Lipids of whole juvenile Dungeness crabs (Metacarcinus magister) reared at ambient pH and oxygen, negative ion mode

Juvenile Dungeness crabs were raised from wild-caught Puget Sound megalopae under present-day seawater pH (7.85) and saturated dissolved oxygen (8.9 mg/L) for about a month. Whole frozen animals were extracted with methyl tert-butyl ether, and the lipid layer was analysed by reversed-phase liquid chromatography–mass spectrometry in negative ion mode, which favours free fatty acids and acidic lipids. These animals served as the ambient controls for experiments on acidification and hypoxia.

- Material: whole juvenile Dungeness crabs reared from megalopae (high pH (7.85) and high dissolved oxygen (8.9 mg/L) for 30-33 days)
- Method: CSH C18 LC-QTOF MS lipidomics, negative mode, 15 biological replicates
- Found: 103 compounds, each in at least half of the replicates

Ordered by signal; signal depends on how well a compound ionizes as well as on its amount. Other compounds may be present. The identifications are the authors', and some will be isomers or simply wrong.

Rank	Metabolite
1	Docosahexaenoic acid
2	Eicosapentaenoic acid
3	Cer 36:1;O2
4	Cer 34:1;O2
5	PC 38:6
6	PC 34:1
7	Oleic acid
8	Cer 32:1;O2
9	PC 40:7
10	FA 20:1
11	SM 36:1;O2
12	PC 36:1
13	Cer 38:1
14	PC 38:5
15	SM 32:1;O2
16	PC 40:6
17	SM 34:1;O2
18	Arachidonic acid
19	PE 36:4
20	Lignoceric acid
21	FA 22:1
22	PE O-36:3
23	PE 38:4
24	PE 34:1
25	Cer 40:2;O2
26	PC 36:2
27	PE O-38:5
28	Cer 33:1;O2
29	Cer 34:0;O2
30	PC 34:2
31	PC 36:4
32	Palmitoleic acid
33	Nervonic acid
34	PE P-36:4 or PE O-36:5
35	Behenic acid
36	FA 20:2
37	PC 32:0
38	SM 40:2;O2
39	PC 34:3
40	Margaric acid
41	SM 38:1;O2
42	PC 35:1
43	SM 33:1;O2
44	PC P-34:0 or PC O-34:1
45	PE 36:2
46	LPC 16:0
47	Myristic acid
48	Cer 42:2
49	PC 38:2
50	Cer 40:1;O2
51	Dihomo-gamma-linolenic acid
52	SM 36:2;O2
53	Cer 42:2;O2
54	Linoleic acid
55	PE 36:1
56	PC 36:3
57	SM 37:1;O2
58	PE O-34:2
59	PC P-36:3 or PC O-36:4
60	LPE 16:0
61	Cer 34:2;O2
62	GlcCer 38:1;O2
63	Pentadecanoic acid
64	Cer 40:0;O2
65	PC 40:5
66	PC 34:0
67	FA 17:1
68	PC 35:2
69	SM 32:0;O2
70	Cer 42:1;O2
71	SM 42:2
72	Cer 39:1;O2
73	LPC 18:1
74	PC O-32:0
75	PE O-36:2 or PE P-36:1
76	PC 32:2
77	SM 42:2;O2
78	Linolenic acid
79	SM 30:1;O2
80	PI 34:1
81	FA 22:2
82	Cer 42:0;O2
83	PE O-40:6 or PE P-40:5
84	GlcCer 14:1;O2/20:0;O
85	PC O-38:5
86	PC P-34:1 or PC O-34:2
87	SM 39:1;O2
88	LPC 18:0
89	PC P-38:3 or PC O-38:4
90	FA 20:3
91	SM 34:2;O2
92	PC 37:4
93	LPC 20:1
94	SM 41:2;O2
95	SM 36:3;O2
96	Cer 41:1;O2
97	PE O-38:3
98	GlcCer 40:1;O2
99	PI 38:3
100	PC 35:4
101	PI 38:5
102	PC 33:2
103	FA 15:1

Free docosahexaenoic and eicosapentaenoic acids rank highest, followed closely by ceramides such as Cer 36:1;O2 and Cer 34:1;O2, reflecting the long-chain omega-3 fatty acids characteristic of marine crustaceans. Some of the free fatty acid may come from breakdown of esterified lipids during thawing and extraction.